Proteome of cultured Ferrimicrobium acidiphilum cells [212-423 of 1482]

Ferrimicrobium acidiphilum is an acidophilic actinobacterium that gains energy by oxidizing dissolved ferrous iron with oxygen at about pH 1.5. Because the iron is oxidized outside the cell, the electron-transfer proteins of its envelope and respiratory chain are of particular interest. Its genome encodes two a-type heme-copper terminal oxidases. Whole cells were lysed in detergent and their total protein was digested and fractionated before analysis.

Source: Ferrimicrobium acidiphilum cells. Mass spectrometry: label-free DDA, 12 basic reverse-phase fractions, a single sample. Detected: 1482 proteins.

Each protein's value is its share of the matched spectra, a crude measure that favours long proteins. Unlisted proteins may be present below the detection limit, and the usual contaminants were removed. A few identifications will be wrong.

212. nusG, Transcription termination/antitermination protein NusG	950 ppm
213. pdxS, Pyridoxal 5'-phosphate synthase subunit PdxS	940 ppm
214. ybhR, Transport permease protein	940 ppm
215. ppa, Inorganic pyrophosphatase	930 ppm
216. FEAC_24340, Uncharacterized protein	930 ppm
217. epsG, Type II secretion system protein G	930 ppm
218. rplL, Large ribosomal subunit protein bL12	920 ppm
219. prcB, Proteasome subunit beta	910 ppm
220. rocA2, L-glutamate gamma-semialdehyde dehydrogenase	910 ppm
221. qcrB, Cytochrome bc1 complex cytochrome b subunit	910 ppm
222. ilvD, Dihydroxy-acid dehydratase	910 ppm
223. spk1, non-specific serine/threonine protein kinase	910 ppm
224. pyrR, Bifunctional protein PyrR	900 ppm
225. sipT, Signal peptidase I	900 ppm
226. FEAC_27440, Septum formation-related domain-containing protein	900 ppm
227. mdh, Malate dehydrogenase	890 ppm
228. argG, Argininosuccinate synthase	890 ppm
229. quiP, Acyl-homoserine lactone acylase QuiP	890 ppm
230. rplI, Large ribosomal subunit protein bL9	890 ppm
231. FEAC_16510, Probable acetyl-CoA acetyltransferase	870 ppm
232. FEAC_05990, Aminotransferase	860 ppm
233. nqo8, NADH-quinone oxidoreductase subunit H	860 ppm
234. FEAC_10160, NAD dependent epimerase/dehydratase family protein	860 ppm
235. bauC, methylmalonate-semialdehyde dehydrogenase (CoA acylating)	860 ppm
236. leuS, Leucine--tRNA ligase	860 ppm
237. acdA3, Acyl-CoA dehydrogenase	850 ppm
238. topA, DNA topoisomerase 1	850 ppm
239. FEAC_26470, Succinate dehydrogenase hydrophobic membrane anchor subunit	850 ppm
240. FEAC_05090, DUF885 domain-containing protein	840 ppm
241. etfA, Electron transfer flavoprotein subunit alpha	840 ppm
242. ubiG2, Ubiquinone biosynthesis O-methyltransferase	840 ppm
243. FEAC_24980, Cytochrome aa3 subunit 3	830 ppm
244. FEAC_13830, Putative formate dehydrogenase	820 ppm
245. FEAC_11300, Lipoprotein	820 ppm
246. pdtaR, Putative transcriptional regulatory protein pdtaR	800 ppm
247. fabG4, 3-oxoacyl-[acyl-carrier-protein] reductase FabG	800 ppm
248. yveA1, Aspartate-proton symporter	800 ppm
249. FEAC_29150, Outer membrane protein assembly factor BamB	790 ppm
250. proA, Gamma-glutamyl phosphate reductase	790 ppm
251. sufD, FeS cluster assembly protein SufD	790 ppm
252. FEAC_18260, SEC-C motif protein	790 ppm
253. FEAC_14740, p-aminobenzoate N-oxygenase AurF	790 ppm
254. clcD1, Carboxymethylenebutenolidase	780 ppm
255. FEAC_01680, Long-chain-fatty-acid--CoA ligase	780 ppm
256. yidC, Membrane protein insertase YidC	780 ppm
257. aspS, Aspartate--tRNA(Asp/Asn) ligase	780 ppm
258. wbbL1, N-acetylglucosaminyl-diphospho-decaprenol L-rhamnosyltransferase	780 ppm
259. yhdG, Putative amino acid permease YhdG	780 ppm
260. trxC, Thioredoxin	770 ppm
261. aioB, Cytochrome bc1 complex Rieske iron-sulfur subunit	770 ppm
262. FEAC_05640, Trehalase	770 ppm
263. acsA1, acetate--CoA ligase	760 ppm
264. tal, Transaldolase	760 ppm
265. mshC, L-cysteine:1D-myo-inositol 2-amino-2-deoxy-alpha-D-glucopyranoside ligase	750 ppm
266. pgi, Glucose-6-phosphate isomerase	750 ppm
267. ffh, Signal recognition particle protein	750 ppm
268. pgk, Phosphoglycerate kinase	750 ppm
269. rho, Transcription termination factor Rho	750 ppm
270. ettA, Energy-dependent translational throttle protein EttA	750 ppm
271. carB, Carbamoyl phosphate synthase large chain	740 ppm
272. serC, Phosphoserine aminotransferase	740 ppm
273. gpr3, L-glyceraldehyde 3-phosphate reductase	740 ppm
274. guaA, GMP synthase [glutamine-hydrolyzing]	730 ppm
275. leuA1, 2-isopropylmalate synthase	730 ppm
276. FEAC_27960, Peptidase M20 dimerisation domain-containing protein	730 ppm
277. purH, Bifunctional purine biosynthesis protein PurH	730 ppm
278. zwf2, Glucose-6-phosphate 1-dehydrogenase	720 ppm
279. smc1, Chromosome partition protein Smc	710 ppm
280. helD, Helicase IV	710 ppm
281. smc2, Chromosome partition protein Smc	700 ppm
282. pheT, Phenylalanine--tRNA ligase beta subunit	700 ppm
283. acoB, Acetoin:2,6-dichlorophenolindophenol oxidoreductase subunit beta	700 ppm
284. hemL, Glutamate-1-semialdehyde 2,1-aminomutase	700 ppm
285. gndA, 6-phosphogluconate dehydrogenase, NADP(+)-dependent, decarboxylating	700 ppm
286. pdhB, Pyruvate dehydrogenase E1 component subunit beta	690 ppm
287. lgt, Prolipoprotein diacylglyceryl transferase	690 ppm
288. lysS, Lysine--tRNA ligase	690 ppm
289. gadB, Glutamate decarboxylase	680 ppm
290. tcrY, histidine kinase	680 ppm
291. FEAC_28590, Uncharacterized protein	680 ppm
292. hpt, Hypoxanthine phosphoribosyltransferase	680 ppm
293. xseA, Exodeoxyribonuclease 7 large subunit	680 ppm
294. cutM2, Carbon monoxide dehydrogenase medium chain	680 ppm
295. typA, Large ribosomal subunit assembly factor BipA	670 ppm
296. tqsA, AI-2 transport protein TqsA	670 ppm
297. FEAC_15650, YGGT family protein	660 ppm
298. gatA1, Glutamyl-tRNA(Gln) amidotransferase subunit A	660 ppm
299. metK, S-adenosylmethionine synthase	660 ppm
300. kdpB2, Potassium-transporting ATPase ATP-binding subunit	660 ppm
301. fumC, Fumarate hydratase class II	650 ppm
302. satP, Succinate-acetate/proton symporter SatP	650 ppm
303. algC, Phosphomannomutase/phosphoglucomutase	650 ppm
304. gltX, Glutamate--tRNA ligase	650 ppm
305. cycY, Thiol:disulfide interchange protein CycY	650 ppm
306. nqo1, NADH-quinone oxidoreductase subunit 1	650 ppm
307. phnS, Putative 2-aminoethylphosphonate-binding periplasmic protein	640 ppm
308. echA82, enoyl-CoA hydratase	640 ppm
309. hcf1364, Ycf48-like protein	640 ppm
310. rpsM, Small ribosomal subunit protein uS13	640 ppm
311. FEAC_00250, Long-chain-fatty-acid--CoA ligase	640 ppm
312. FEAC_07720, ATP-binding protein	630 ppm
313. glnII, Glutamine synthetase	630 ppm
314. FEAC_23670, Uncharacterized protein	620 ppm
315. ftsZ, Cell division protein FtsZ	620 ppm
316. clcD2, Carboxymethylenebutenolidase	620 ppm
317. tkt1, Transketolase	620 ppm
318. qacA1, Antiseptic resistance protein	610 ppm
319. FEAC_28740, DUF262 domain-containing protein	610 ppm
320. FEAC_25140, Phosphorylated carbohydrates phosphatase	610 ppm
321. FEAC_07620, Uncharacterized protein	610 ppm
322. gsiA1, Glutathione import ATP-binding protein GsiA	600 ppm
323. kgd, Multifunctional 2-oxoglutarate metabolism enzyme	600 ppm
324. trxB, Thioredoxin reductase	600 ppm
325. tagH, Teichoic acids export ATP-binding protein TagH	600 ppm
326. accD52, Putative propionyl-CoA carboxylase beta chain 5	600 ppm
327. FEAC_18150, Uncharacterized protein	600 ppm
328. acoA1, Acetoin:2,6-dichlorophenolindophenol oxidoreductase subunit alpha	600 ppm
329. rplD, Large ribosomal subunit protein uL4	600 ppm
330. tpl, Tyrosine phenol-lyase	600 ppm
331. nqo9, NADH-quinone oxidoreductase subunit I	600 ppm
332. FEAC_28300, Hydroxypyruvate reductase	600 ppm
333. resA, Thiol-disulfide oxidoreductase ResA	600 ppm
334. FEAC_05050, PBP domain-containing protein	590 ppm
335. ask, Aspartokinase	590 ppm
336. rffG1, dTDP-glucose 4,6-dehydratase	590 ppm
337. sufB, FeS cluster assembly protein SufB	590 ppm
338. FEAC_01460, Uncharacterized protein	590 ppm
339. gcvPB, glycine dehydrogenase (aminomethyl-transferring)	580 ppm
340. FEAC_15920, Zinc-type alcohol dehydrogenase-like protein	580 ppm
341. estB, Esterase EstB	580 ppm
342. FEAC_02540, Uncharacterized protein	580 ppm
343. purL, Phosphoribosylformylglycinamidine synthase subunit PurL	580 ppm
344. purC2, Phosphoribosylaminoimidazole-succinocarboxamide synthase	570 ppm
345. icd1, Isocitrate dehydrogenase	570 ppm
346. FEAC_25880, Uncharacterized protein	570 ppm
347. argS, Arginine--tRNA ligase	570 ppm
348. hisG, ATP phosphoribosyltransferase	570 ppm
349. FEAC_08340, Putative pterin-4-alpha-carbinolamine dehydratase	560 ppm
350. pafA, Pup--protein ligase	560 ppm
351. FEAC_21220, Uncharacterized protein	560 ppm
352. metG, Methionine--tRNA ligase	560 ppm
353. rapA, RNA polymerase-associated protein RapA	560 ppm
354. gpmA, 2,3-bisphosphoglycerate-dependent phosphoglycerate mutase	560 ppm
355. cobN, Aerobic cobaltochelatase subunit CobN	560 ppm
356. ptrB, Protease 2	540 ppm
357. rmuC, DNA recombination protein RmuC	540 ppm
358. kdpA2, Potassium-transporting ATPase potassium-binding subunit	540 ppm
359. coxS, Carbon monoxide dehydrogenase small chain	540 ppm
360. FEAC_13360, Cysteine-rich secretory protein family protein	540 ppm
361. FEAC_14380, LarA-like N-terminal domain-containing protein	540 ppm
362. rmlA, Glucose-1-phosphate thymidylyltransferase	540 ppm
363. drrA1, Daunorubicin/doxorubicin resistance ATP-binding protein DrrA	540 ppm
364. rpoZ, DNA-directed RNA polymerase subunit omega	540 ppm
365. ilvB1, Acetolactate synthase	540 ppm
366. gpr4, L-glyceraldehyde 3-phosphate reductase	540 ppm
367. cinA, CinA-like protein	540 ppm
368. nuoN, NADH-quinone oxidoreductase subunit N	540 ppm
369. apc4, Acetophenone carboxylase delta subunit	540 ppm
370. secE, Protein translocase subunit SecE	540 ppm
371. trpE, Anthranilate synthase component 1	540 ppm
372. glpX, Fructose-1,6-bisphosphatase	540 ppm
373. wbbL3, N-acetylglucosaminyl-diphospho-decaprenol L-rhamnosyltransferase	530 ppm
374. yhaI, Inner membrane protein YhaI	530 ppm
375. FEAC_02710, Probable transcriptional regulatory protein FEAC_02710	530 ppm
376. FEAC_13370, Alkyl hydroperoxide reductase subunit C	530 ppm
377. flgE, Flagellar hook protein FlgE	520 ppm
378. metH, Methionine synthase	520 ppm
379. adhD, Putative alcohol dehydrogenase D	520 ppm
380. fda1, fructose-bisphosphate aldolase	520 ppm
381. FEAC_27460, Cna protein B-type domain protein	520 ppm
382. nuoL, NADH-quinone oxidoreductase subunit L	520 ppm
383. nrdJ, Vitamin B12-dependent ribonucleotide reductase	520 ppm
384. prs, Ribose-phosphate pyrophosphokinase	520 ppm
385. dapA1, 4-hydroxy-tetrahydrodipicolinate synthase	520 ppm
386. ubiB1, ABC1 atypical kinase-like domain-containing protein	520 ppm
387. sdhB, Fumarate reductase iron-sulfur subunit	520 ppm
388. frr, Ribosome-recycling factor	510 ppm
389. puuB2, Gamma-glutamylputrescine oxidoreductase	510 ppm
390. FEAC_14400, Short chain dehydrogenase	510 ppm
391. FEAC_03280, ATPase family associated with various cellular activities (AAA)	510 ppm
392. ychF, Ribosome-binding ATPase YchF	510 ppm
393. kynU, Kynureninase	510 ppm
394. carD, RNA polymerase-binding transcription factor CarD	510 ppm
395. hsdM, site-specific DNA-methyltransferase (adenine-specific)	500 ppm
396. gap2, Glyceraldehyde-3-phosphate dehydrogenase 2	500 ppm
397. FEAC_15470, Putative zinc ribbon domain protein	490 ppm
398. hemB, Delta-aminolevulinic acid dehydratase	490 ppm
399. paaG1, 1,2-epoxyphenylacetyl-CoA isomerase	490 ppm
400. FEAC_23570, Uncharacterized protein	490 ppm
401. minD, Iron-sulfur cluster carrier protein	490 ppm
402. ddl, D-alanine--D-alanine ligase	490 ppm
403. leuA2, Citramalate synthase	480 ppm
404. FEAC_22360, Uncharacterized protein	480 ppm
405. FEAC_29540, Molybdate ABC transporter periplasmic substrate-binding protein	480 ppm
406. ptpA3, Prolyl tripeptidyl peptidase	480 ppm
407. csoR, Copper-sensing transcriptional repressor CsoR	480 ppm
408. FEAC_25090, ER-bound oxygenase mpaB/mpaB'/Rubber oxygenase catalytic domain-containing protein	480 ppm
409. FEAC_22110, Methylmalonyl-CoA carboxyltransferase 12S subunit	480 ppm
410. sigD, RNA polymerase sigma-D factor	470 ppm
411. FEAC_17270, Ureidoglycolate lyase	470 ppm
412. gcvPA, Putative glycine dehydrogenase (Decarboxylating) subunit 1	470 ppm
413. hflX, GTPase HflX	470 ppm
414. FEAC_02600, NADP oxidoreductase coenzyme F420-dependent	470 ppm
415. ppiB, Peptidyl-prolyl cis-trans isomerase	470 ppm
416. prcA2, Proteasome subunit alpha 2	470 ppm
417. FEAC_08740, NAD-dependent malic enzyme	470 ppm
418. FEAC_01790, Ycf48-like protein	470 ppm
419. FEAC_30090, DUF4232 domain-containing protein	470 ppm
420. ino1, Inositol-3-phosphate synthase	460 ppm
421. paaG2, 1,2-epoxyphenylacetyl-CoA isomerase	460 ppm
422. purA, Adenylosuccinate synthetase	460 ppm
423. FEAC_13850, Uncharacterized protein	460 ppm